Title: Xenopus tropicalis rpl18, 60S ribosomal protein L18

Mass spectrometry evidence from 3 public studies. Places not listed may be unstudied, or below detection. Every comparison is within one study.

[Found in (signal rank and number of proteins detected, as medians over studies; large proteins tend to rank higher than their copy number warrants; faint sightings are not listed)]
* toe tip with claw  #66 of 2100 (1 study)
* toe tip  #370 of 2300 (1 study)
* back skin  #440 of 2100 (1 study)
* embryo  #470 of 1900 (1 study)

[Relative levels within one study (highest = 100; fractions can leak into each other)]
* toe tip with claw 100, toe tip 15, back skin 11

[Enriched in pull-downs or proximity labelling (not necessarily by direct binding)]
* HA-E2f1 pull-down vs control pull-down — anti-HA immunoprecipitates from stage 8 Xenopus tropicalis embryos — 2.6-fold (n=2)

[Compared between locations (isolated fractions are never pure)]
* clawed inner toe tips vs back skin — Xenopus tropicalis — 7.9-fold higher (n=3)